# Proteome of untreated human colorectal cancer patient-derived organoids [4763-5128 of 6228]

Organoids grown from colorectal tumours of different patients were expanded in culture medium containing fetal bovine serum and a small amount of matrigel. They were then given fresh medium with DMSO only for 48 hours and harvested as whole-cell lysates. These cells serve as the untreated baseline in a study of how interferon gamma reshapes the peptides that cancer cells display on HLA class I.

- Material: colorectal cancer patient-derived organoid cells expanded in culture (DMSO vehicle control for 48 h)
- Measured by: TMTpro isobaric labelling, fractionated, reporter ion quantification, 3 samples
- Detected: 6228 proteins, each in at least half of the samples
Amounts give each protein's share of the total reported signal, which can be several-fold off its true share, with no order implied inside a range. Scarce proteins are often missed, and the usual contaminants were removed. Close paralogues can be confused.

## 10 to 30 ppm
gene,accession,protein
AAGAB,Q6PD74,Alpha- and gamma-adaptin-binding protein p34
ACBD6,Q9BR61,Acyl-CoA-binding domain-containing protein 6
ACE2,Q9BYF1,Angiotensin-converting enzyme 2
ACP2,P11117,Lysosomal acid phosphatase
ACSM3,Q53FZ2,"Acyl-coenzyme A synthetase ACSM3, mitochondrial"
ADAM15,Q13444,Disintegrin and metalloproteinase domain-containing protein 15
ADCK5,Q3MIX3,Uncharacterized aarF domain-containing protein kinase 5
AHR,P35869,Aryl hydrocarbon receptor
ALKBH5,Q6P6C2,RNA demethylase ALKBH5
ALPP,P05187,"Alkaline phosphatase, placental type"
ANAPC13,Q9BS18,Anaphase-promoting complex subunit 13
ANAPC7,Q9UJX3,Anaphase-promoting complex subunit 7
APOBR,Q0VD83,Apolipoprotein B receptor
APOL2,Q9BQE5,Apolipoprotein L2
ARHGDIB,P52566,Rho GDP-dissociation inhibitor 2
ARHGEF11,O15085,Rho guanine nucleotide exchange factor 11
ARIH2,O95376,E3 ubiquitin-protein ligase ARIH2
ARMCX5,Q6P1M9,Armadillo repeat-containing X-linked protein 5
ARPP19,P56211,cAMP-regulated phosphoprotein 19
ASCC1,Q8N9N2,Activating signal cointegrator 1 complex subunit 1
ATG101,Q9BSB4,Autophagy-related protein 101
B3GALT6,Q96L58,"Beta-1,3-galactosyltransferase 6"
B3GAT3,O94766,Galactosylgalactosylxylosylprotein 3-beta-glucuronosyltransferase 3
BAIAP2L2,Q6UXY1,BAR/IMD domain-containing adapter protein 2-like 2
BAK1,Q16611,Bcl-2 homologous antagonist/killer
BAP1,Q92560,Ubiquitin carboxyl-terminal hydrolase BAP1
BCAP29,Q9UHQ4,B-cell receptor-associated protein 29
BCL2L15,Q5TBC7,Bcl-2-like protein 15
BET1L,Q9NYM9,BET1-like protein
BLOC1S1,P78537,Biogenesis of lysosome-related organelles complex 1 subunit 1
BMI1,P35226,Polycomb complex protein BMI-1
BMP2K,Q9NSY1,BMP-2-inducible protein kinase
BSCL2,Q96G97,Seipin
BSPRY,Q5W0U4,B box and SPRY domain-containing protein
C1orf198,Q9H425,Uncharacterized protein C1orf198
C5orf22,Q49AR2,UPF0489 protein C5orf22
CA13,Q8N1Q1,Carbonic anhydrase 13
CABIN1,Q9Y6J0,Calcineurin-binding protein cabin-1
CALB2,P22676,Calretinin
CARNMT1,Q8N4J0,Carnosine N-methyltransferase
CAV1,Q03135,Caveolin-1
CBL,P22681,E3 ubiquitin-protein ligase CBL
CBR4,Q8N4T8,3-oxoacyl-[acyl-carrier-protein] reductase
CBS,P0DN79,Cystathionine beta-synthase-like protein
CBX1,P83916,Chromobox protein homolog 1
CBX4,O00257,E3 SUMO-protein ligase CBX4
CCDC127,Q96BQ5,Coiled-coil domain-containing protein 127
CCDC59,Q9P031,Thyroid transcription factor 1-associated protein 26
CCNDBP1,O95273,Cyclin-D1-binding protein 1
CCS,O14618,Copper chaperone for superoxide dismutase
CDC42EP4,Q9H3Q1,Cdc42 effector protein 4
CDCA2,Q69YH5,Cell division cycle-associated protein 2
CDCA3,Q99618,Cell division cycle-associated protein 3
CDH3,P22223,Cadherin-3
CDKN2A,P42771,Cyclin-dependent kinase inhibitor 2A
CEACAM1,P13688,Cell adhesion molecule CEACAM1
CENPC,Q03188,Centromere protein C
CEP152,O94986,Centrosomal protein of 152 kDa
CEP41,Q9BYV8,Centrosomal protein of 41 kDa
CEP97,Q8IW35,Centrosomal protein of 97 kDa
CGGBP1,Q9UFW8,CGG triplet repeat-binding protein 1
CHD8,Q9HCK8,Chromodomain-helicase-DNA-binding protein 8
CHPF,Q8IZ52,Chondroitin sulfate synthase 2
CLDN3,O15551,Claudin-3
CLDND1,Q9NY35,Claudin domain-containing protein 1
CNOT10,Q9H9A5,CCR4-NOT transcription complex subunit 10
COL4A2,P08572,Collagen alpha-2(IV) chain
COMMD7,Q86VX2,COMM domain-containing protein 7
CRABP1,P29762,Cellular retinoic acid-binding protein 1
CRBN,Q96SW2,Protein cereblon
CREB1,P16220,Cyclic AMP-responsive element-binding protein 1
CRLF3,Q8IUI8,Cytokine receptor-like factor 3
CTDSPL2,Q05D32,CTD small phosphatase-like protein 2
CTNNBIP1,Q9NSA3,Beta-catenin-interacting protein 1
CYB5R2,Q6BCY4,NADH-cytochrome b5 reductase 2
CYTH2,Q99418,Cytohesin-2
DAAM1,Q9Y4D1,Disheveled-associated activator of morphogenesis 1
DAB2,P98082,Disabled homolog 2
DAPK2,Q9UIK4,Death-associated protein kinase 2
DCAF10,Q5QP82,DDB1- and CUL4-associated factor 10
DCAF11,Q8TEB1,DDB1- and CUL4-associated factor 11
DDA1,Q9BW61,DET1- and DDB1-associated protein 1
DDX31,Q9H8H2,ATP-dependent DNA helicase DDX31
DERL1,Q9BUN8,Derlin-1
DGCR8,Q8WYQ5,Microprocessor complex subunit DGCR8
DGKA,P23743,Diacylglycerol kinase alpha
DGKZ,Q13574,Diacylglycerol kinase zeta
DGLUCY,Q7Z3D6,"D-glutamate cyclase, mitochondrial"
DHX32,Q7L7V1,Putative pre-mRNA-splicing factor ATP-dependent RNA helicase DHX32
DMXL1,Q9Y485,DmX-like protein 1
DNAAF10,Q96MX6,Dynein axonemal assembly factor 10
DNAJC16,Q9Y2G8,DnaJ homolog subfamily C member 16
DNAJC21,Q5F1R6,DnaJ homolog subfamily C member 21
DNAJC25,Q9H1X3,DnaJ homolog subfamily C member 25
DNASE2,O00115,Deoxyribonuclease-2-alpha
DNTTIP1,Q9H147,Deoxynucleotidyltransferase terminal-interacting protein 1
DPH1,Q9BZG8,2-(3-amino-3-carboxypropyl)histidine synthase subunit 1
DPY19L1,Q2PZI1,Protein C-mannosyl-transferase DPY19L1
DUSP23,Q9BVJ7,Dual specificity protein phosphatase 23
E2F5,Q15329,Transcription factor E2F5
EAPP,Q56P03,E2F-associated phosphoprotein
ECD,O95905,Protein ecdysoneless homolog
ECI2,O75521,Enoyl-CoA delta isomerase 2
EEPD1,Q7L9B9,Endonuclease/exonuclease/phosphatase family domain-containing protein 1
ENO2,P09104,Gamma-enolase
ENOSF1,Q7L5Y1,Mitochondrial enolase superfamily member 1
ERI1,Q8IV48,3'-5' exoribonuclease 1
ERI3,O43414,ERI1 exoribonuclease 3
EXOSC1,Q9Y3B2,Exosome complex component CSL4
FAM111A,Q96PZ2,Serine protease FAM111A
FAM76B,Q5HYJ3,Protein FAM76B
FAM83F,Q8NEG4,Protein FAM83F
FBLIM1,Q8WUP2,Filamin-binding LIM protein 1
FBXL12,Q9NXK8,F-box/LRR-repeat protein 12
FKBPL,Q9UIM3,FK506-binding protein-like
FPGT,O14772,Fucose-1-phosphate guanylyltransferase
FUT4,P22083,"Alpha-(1,3)-fucosyltransferase 4"
GBA2,Q9HCG7,Non-lysosomal glucosylceramidase
GEMIN8,Q9NWZ8,Gem-associated protein 8
GGT7,Q9UJ14,Glutathione hydrolase 7
GK3,Q14409,Glycerol kinase 3
GLYCTK,Q8IVS8,Glycerate kinase
GMEB1,Q9Y692,Glucocorticoid modulatory element-binding protein 1
GMPPB,Q9Y5P6,Mannose-1-phosphate guanylyltransferase catalytic subunit beta
GNPTAB,Q3T906,N-acetylglucosamine-1-phosphotransferase subunits alpha/beta
GPN1,Q9HCN4,GPN-loop GTPase 1
GRAMD4,Q6IC98,GRAM domain-containing protein 4
GUCA2A,Q02747,Guanylin
H1-3,P16402,Histone H1.3
H2AC25,Q7L7L0,Histone H2A type 3
HGFAC,Q04756,Hepatocyte growth factor activator serine protease
HMOX1,P09601,Heme oxygenase 1
HRAS,P01112,GTPase HRas
HSPA1L,P34931,Heat shock 70 kDa protein 1-like
IBTK,Q9P2D0,Inhibitor of Bruton tyrosine kinase
IFI16,Q16666,Gamma-interferon-inducible protein 16
IFIT3,O14879,Interferon-induced protein with tetratricopeptide repeats 3
IFRD2,Q12894,Interferon-related developmental regulator 2
ING3,Q9NXR8,Inhibitor of growth protein 3
INTS12,Q96CB8,Integrator complex subunit 12
INTS7,Q9NVH2,Integrator complex subunit 7
IRF3,Q14653,Interferon regulatory factor 3
ISOC2,Q96AB3,Isochorismatase domain-containing protein 2
IYD,Q6PHW0,Iodotyrosine deiodinase 1
JMJD7,P0C870,Bifunctional peptidase and (3S)-lysyl hydroxylase JMJD7
KANK1,Q14678,KN motif and ankyrin repeat domain-containing protein 1
KAT6A,Q92794,Histone acetyltransferase KAT6A
KCTD21,Q4G0X4,BTB/POZ domain-containing protein KCTD21
KDM2A,Q9Y2K7,Lysine-specific demethylase 2A
KDM4C,Q9H3R0,Lysine-specific demethylase 4C
KDM5A,P29375,Lysine-specific demethylase 5A
KDSR,Q06136,3-ketodihydrosphingosine reductase
KEAP1,Q14145,Kelch-like ECH-associated protein 1
KHDRBS3,O75525,"KH domain-containing, RNA-binding, signal transduction-associated protein 3"
KHK,P50053,Ketohexokinase
KIF1B,O60333,Kinesin-like protein KIF1B
L3MBTL2,Q969R5,Lethal(3)malignant brain tumor-like protein 2
L3MBTL3,Q96JM7,Lethal(3)malignant brain tumor-like protein 3
LIG4,P49917,DNA ligase 4
LIMK1,P53667,LIM domain kinase 1
LNX1,Q8TBB1,E3 ubiquitin-protein ligase LNX
LPGAT1,Q92604,Acyl-CoA:lysophosphatidylglycerol acyltransferase 1
LRIF1,Q5T3J3,Ligand-dependent nuclear receptor-interacting factor 1
LRRC41,Q15345,Leucine-rich repeat-containing protein 41
LTN1,O94822,E3 ubiquitin-protein ligase listerin
MAGI3,Q5TCQ9,"Membrane-associated guanylate kinase, WW and PDZ domain-containing protein 3"
MAN2C1,Q9NTJ4,Alpha-mannosidase 2C1
MAP2K4,P45985,Dual specificity mitogen-activated protein kinase kinase 4
MAP3K2,Q9Y2U5,Mitogen-activated protein kinase kinase kinase 2
MAP7D3,Q8IWC1,MAP7 domain-containing protein 3
MASTL,Q96GX5,Serine/threonine-protein kinase greatwall
MCF2L,O15068,Guanine nucleotide exchange factor DBS
MED17,Q9NVC6,Mediator of RNA polymerase II transcription subunit 17
MGAT3,Q09327,"Beta-1,4-mannosyl-glycoprotein 4-beta-N-acetylglucosaminyltransferase"
MGAT4A,Q9UM21,"Alpha-1,3-mannosyl-glycoprotein 4-beta-N-acetylglucosaminyltransferase A"
MGST1,P10620,Microsomal glutathione S-transferase 1
MIDEAS,Q6PJG2,Mitotic deacetylase-associated SANT domain protein
MIS12,Q9H081,Protein MIS12 homolog
MRGBP,Q9NV56,MRG/MORF4L-binding protein
MRPL57,Q9BQC6,Large ribosomal subunit protein mL63
MSLN,Q13421,Mesothelin
MTFR1,Q15390,Mitochondrial fission regulator 1
MTMR3,Q13615,"Phosphatidylinositol-3,5-bisphosphate 3-phosphatase MTMR3"
MTTP,P55157,Microsomal triglyceride transfer protein large subunit
MVB12A,Q96EY5,Multivesicular body subunit 12A
NAA40,Q86UY6,N-alpha-acetyltransferase 40
NAF1,Q96HR8,H/ACA ribonucleoprotein complex non-core subunit NAF1
NANP,Q8TBE9,N-acylneuraminate-9-phosphatase
NBR1,Q14596,Next to BRCA1 gene 1 protein
NCK2,O43639,Cytoplasmic protein NCK2
NCOA7,Q8NI08,Nuclear receptor coactivator 7
NECAP2,Q9NVZ3,Adaptin ear-binding coat-associated protein 2
NECTIN2,Q92692,Nectin-2
NFKBIB,Q15653,NF-kappa-B inhibitor beta
NIBAN1,Q9BZQ8,Protein Niban 1
NMES1,Q9C002,Normal mucosa of esophagus-specific gene 1 protein
NOMO3,P69849,BOS complex subunit NOMO3
NOPCHAP1,Q8N5I9,NOP protein chaperone 1
NOTCH1,P46531,Neurogenic locus notch homolog protein 1
NR2C2AP,Q86WQ0,Nuclear receptor 2C2-associated protein
NR2F6,P10588,Nuclear receptor subfamily 2 group F member 6
NRDE2,Q9H7Z3,Nuclear exosome regulator NRDE2
NSRP1,Q9H0G5,Nuclear speckle splicing regulatory protein 1
NTPCR,Q9BSD7,Cancer-related nucleoside-triphosphatase
OASL,Q15646,2'-5'-oligoadenylate synthase-like protein
OBI1,Q5W0B1,ORC ubiquitin ligase 1
OSBPL11,Q9BXB4,Oxysterol-binding protein-related protein 11
OSTC,Q9NRP0,Oligosaccharyltransferase complex subunit OSTC
OTUD7B,Q6GQQ9,OTU domain-containing protein 7B
OXNAD1,Q96HP4,Oxidoreductase NAD-binding domain-containing protein 1
PABIR2,Q7Z309,PABIR family member 2
PACS2,Q86VP3,Phosphofurin acidic cluster sorting protein 2
PAFAH2,Q99487,"Platelet-activating factor acetylhydrolase 2, cytoplasmic"
PAN2,Q504Q3,PAN2-PAN3 deadenylation complex catalytic subunit PAN2
PDCL,Q13371,Phosducin-like protein
PDE5A,O76074,"cGMP-specific 3',5'-cyclic phosphodiesterase"
PDE8A,O60658,"High affinity cAMP-specific and IBMX-insensitive 3',5'-cyclic phosphodiesterase 8A"
PECR,Q9BY49,Peroxisomal trans-2-enoyl-CoA reductase
PEF1,Q9UBV8,Peflin
PEX13,Q92968,Peroxisomal membrane protein PEX13
PGGT1B,P53609,Geranylgeranyl transferase type-1 subunit beta
PHACTR2,O75167,Phosphatase and actin regulator 2
PHC3,Q8NDX5,Polyhomeotic-like protein 3
PLXNA1,Q9UIW2,Plexin-A1
PLXNA2,O75051,Plexin-A2
PMS1,P54277,PMS1 protein homolog 1
PNPO,Q9NVS9,Pyridoxine-5'-phosphate oxidase
POLR2G,P62487,DNA-directed RNA polymerase II subunit RPB7
PPHLN1,Q8NEY8,Periphilin-1
PPOX,P50336,Protoporphyrinogen oxidase
PPP1CA,P62136,Serine/threonine-protein phosphatase PP1-alpha catalytic subunit
PPP1R11,O60927,E3 ubiquitin-protein ligase PPP1R11
PPP1R14B,Q96C90,Protein phosphatase 1 regulatory subunit 14B
PPP1R3D,O95685,Protein phosphatase 1 regulatory subunit 3D
PRKCA,P17252,Protein kinase C alpha type
PRKCZ,Q05513,Protein kinase C zeta type
PRPF39,Q86UA1,Pre-mRNA-processing factor 39
PRXL2B,Q8TBF2,Prostamide/prostaglandin F synthase
PTK6,Q13882,Protein-tyrosine kinase 6
PTPRJ,Q12913,Receptor-type tyrosine-protein phosphatase eta
PUS7L,Q9H0K6,Pseudouridylate synthase PUS7L
Q6ZSR9,Q6ZSR9,Uncharacterized protein FLJ45252
RAB5IF,Q9BUV8,GEL complex subunit OPTI
RABAC1,Q9UI14,Prenylated Rab acceptor protein 1
RABL2B,Q9UNT1,Rab-like protein 2B
RAP1GAP,P47736,Rap1 GTPase-activating protein 1
RASA2,Q15283,Ras GTPase-activating protein 2
RASAL2,Q9UJF2,Ras GTPase-activating protein nGAP
RBFA,Q8N0V3,"Putative ribosome-binding factor A, mitochondrial"
RBM7,Q9Y580,RNA-binding protein 7
RELB,Q01201,Transcription factor RelB
RHBDD2,Q6NTF9,Rhomboid domain-containing protein 2
RHBDF1,Q96CC6,Inactive rhomboid protein 1
RINT1,Q6NUQ1,RAD50-interacting protein 1
RIPK2,O43353,Receptor-interacting serine/threonine-protein kinase 2
RMND5A,Q9H871,E3 ubiquitin-protein transferase RMND5A
RNASEH2C,Q8TDP1,Ribonuclease H2 subunit C
RNF25,Q96BH1,E3 ubiquitin-protein ligase RNF25
RNGTT,O60942,mRNA-capping enzyme
RPS19BP1,Q86WX3,Active regulator of SIRT1
RRAS,P10301,Ras-related protein R-Ras
RUFY2,Q8WXA3,RUN and FYVE domain-containing protein 2
SBF2,Q86WG5,Myotubularin-related protein 13
SDSL,Q96GA7,Serine dehydratase-like
SELENOH,Q8IZQ5,Selenoprotein H
SELENOM,Q8WWX9,Selenoprotein M
SENP2,Q9HC62,Sentrin-specific protease 2
SEPHS2,Q99611,"Selenide, water dikinase 2"
SEPSECS,Q9HD40,O-phosphoseryl-tRNA(Sec) selenium transferase
SFT2D3,Q587I9,Vesicle transport protein SFT2C
SH2D4A,Q9H788,SH2 domain-containing protein 4A
SHCBP1,Q8NEM2,SHC SH2 domain-binding protein 1
SHOC2,Q9UQ13,Leucine-rich repeat protein SHOC-2
SIL1,Q9H173,Nucleotide exchange factor SIL1
SIN3B,O75182,Paired amphipathic helix protein Sin3b
SIPA1L1,O43166,Signal-induced proliferation-associated 1-like protein 1
SIRT1,Q96EB6,NAD-dependent protein deacetylase sirtuin-1
SLC12A8,A0AV02,Solute carrier family 12 member 8
SLC25A25,Q6KCM7,Mitochondrial adenyl nucleotide antiporter SLC25A25
SLC25A32,Q9H2D1,Solute carrier family 25 member 32
SLC35E1,Q96K37,Solute carrier family 35 member E1
SLC39A11,Q8N1S5,Zinc transporter ZIP11
SLC39A7,Q92504,Zinc transporter SLC39A7
SMAD5,Q99717,Mothers against decapentaplegic homolog 5
SMG9,Q9H0W8,Nonsense-mediated mRNA decay factor SMG9
SMOC2,Q9H3U7,SPARC-related modular calcium-binding protein 2
SMTN,P53814,Smoothelin
SNRNP48,Q6IEG0,U11/U12 small nuclear ribonucleoprotein 48 kDa protein
SNX13,Q9Y5W8,Sorting nexin-13
SOS1,Q07889,Son of sevenless homolog 1
SP110,Q9HB58,Sp110 nuclear body protein
SPAG1,Q07617,Sperm-associated antigen 1
SPATA20,Q8TB22,Spermatogenesis-associated protein 20
SPRYD7,Q5W111,SPRY domain-containing protein 7
SRGAP1,Q7Z6B7,SLIT-ROBO Rho GTPase-activating protein 1
SRGAP2,O75044,SLIT-ROBO Rho GTPase-activating protein 2
SRPK2,P78362,SRSF protein kinase 2
SRXN1,Q9BYN0,Sulfiredoxin-1
STARD13,Q9Y3M8,StAR-related lipid transfer protein 13
STARD5,Q9NSY2,StAR-related lipid transfer protein 5
STX8,Q9UNK0,Syntaxin-8
SYS1,Q8N2H4,Protein SYS1 homolog
SYT7,O43581,Synaptotagmin-7
TACC3,Q9Y6A5,Transforming acidic coiled-coil-containing protein 3
TAF1,P21675,Transcription initiation factor TFIID subunit 1
TAMM41,Q96BW9,"Phosphatidate cytidylyltransferase, mitochondrial"
TAPBPL,Q9BX59,Tapasin-related protein
TAPT1,Q6NXT6,Transmembrane anterior posterior transformation protein 1 homolog
TBC1D24,Q9ULP9,TBC1 domain family member 24
TBCC,Q15814,Tubulin-specific chaperone C
TCP11X1,B4DZS4,T-complex protein 11-like X-linked protein 1
TDRD3,Q9H7E2,Tudor domain-containing protein 3
TERF2IP,Q9NYB0,Telomeric repeat-binding factor 2-interacting protein 1
TFAP4,Q01664,Transcription factor AP-4
TGFBRAP1,Q8WUH2,Transforming growth factor-beta receptor-associated protein 1
TJAP1,Q5JTD0,Tight junction-associated protein 1
TM7SF2,O76062,Delta(14)-sterol reductase TM7SF2
TMCO1,Q9UM00,Calcium load-activated calcium channel
TMEM143,Q96AN5,Transmembrane protein 143
TMEM161A,Q9NX61,Transmembrane protein 161A
TMEM201,Q5SNT2,Transmembrane protein 201
TMEM9B,Q9NQ34,Transmembrane protein 9B
TMSB4X,P62328,Thymosin beta-4
TNRC18,O15417,Trinucleotide repeat-containing gene 18 protein
TOMM7,Q9P0U1,Mitochondrial import receptor subunit TOM7 homolog
TOP3A,Q13472,DNA topoisomerase 3-alpha
TPCN1,Q9ULQ1,Two pore channel protein 1
TRAPPC2L,Q9UL33,Trafficking protein particle complex subunit 2-like protein
TRIM11,Q96F44,E3 ubiquitin-protein ligase TRIM11
TRMT2A,Q8IZ69,tRNA (uracil-5-)-methyltransferase homolog A
TRMT61A,Q96FX7,tRNA (adenine(58)-N(1))-methyltransferase catalytic subunit TRMT61A
TSEN15,Q8WW01,tRNA-splicing endonuclease subunit Sen15
TSEN54,Q7Z6J9,tRNA-splicing endonuclease subunit Sen54
TSSC4,Q9Y5U2,U5 small nuclear ribonucleoprotein TSSC4
TTK,P33981,Dual specificity protein kinase TTK
TTPAL,Q9BTX7,Alpha-tocopherol transfer protein-like
TUBA1A,Q71U36,Tubulin alpha-1A chain
TUBA1C,Q9BQE3,Tubulin alpha-1C chain
UBAP1,Q9NZ09,Ubiquitin-associated protein 1
UBE2G1,P62253,Ubiquitin-conjugating enzyme E2 G1
UBQLN4,Q9NRR5,Ubiquilin-4
UQCC6,Q69YU5,Ubiquinol-cytochrome c reductase complex assembly factor 6
USP13,Q92995,Ubiquitin carboxyl-terminal hydrolase 13
USP16,Q9Y5T5,Ubiquitin carboxyl-terminal hydrolase 16
USP25,Q9UHP3,Ubiquitin carboxyl-terminal hydrolase 25
UXS1,Q8NBZ7,UDP-glucuronic acid decarboxylase 1
VPS13D,Q5THJ4,Intermembrane lipid transfer protein VPS13D
VPS37A,Q8NEZ2,Vacuolar protein sorting-associated protein 37A
VPS8,Q8N3P4,Vacuolar protein sorting-associated protein 8 homolog
VRK3,Q8IV63,Serine/threonine-protein kinase VRK3
WNK4,Q96J92,Serine/threonine-protein kinase WNK4
XIAP,P98170,E3 ubiquitin-protein ligase XIAP
XPA,P23025,DNA repair protein complementing XP-A cells
YBX2,Q9Y2T7,Y-box-binding protein 2
YEATS2,Q9ULM3,YEATS domain-containing protein 2
ZFPM1,Q8IX07,Zinc finger protein ZFPM1
ZFYVE19,Q96K21,Abscission/NoCut checkpoint regulator
ZFYVE26,Q68DK2,Zinc finger FYVE domain-containing protein 26
ZHX1,Q9UKY1,Zinc fingers and homeoboxes protein 1
ZNF185,O15231,Zinc finger protein 185
ZNF384,Q8TF68,Zinc finger protein 384
ZNF511,Q8NB15,Zinc finger protein 511
ZNF629,Q9UEG4,Zinc finger protein 629
ZNF644,Q9H582,Zinc finger protein 644
ZNF800,Q2TB10,Zinc finger protein 800
ZNHIT6,Q9NWK9,Box C/D snoRNA protein 1